sipT (Signal peptidase I T), Bacillus subtilis [P71013]

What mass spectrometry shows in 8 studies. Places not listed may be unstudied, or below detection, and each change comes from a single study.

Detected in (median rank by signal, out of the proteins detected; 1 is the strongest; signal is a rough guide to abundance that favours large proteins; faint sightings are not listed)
cultured cells [rank 940 of 1700 (6 studies, 860 to 1200)]
pellicle biofilm [rank 1200 of 2500 (1 study)]
spores [rank 900 of 1300 (1 study)]

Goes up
3% ethanol (60 min) vs untreated [Bacillus subtilis PY79 wild-type cells]: 2.3× (n=3)
3% ethanol (60 min) vs untreated, in stressosome deletion strain [Bacillus subtilis PY79 cells with clean deletion of rsbRA-rsbS and all other stressosome components]: 1.7× (n=3)

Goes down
20 h vs 8 h of biofilm growth [pellicle biofilm of Bacillus subtilis NCIB 3610]: 1.8× (n=3)
32 h vs 8 h of biofilm growth [pellicle biofilm of Bacillus subtilis NCIB 3610]: 1.7× (n=3)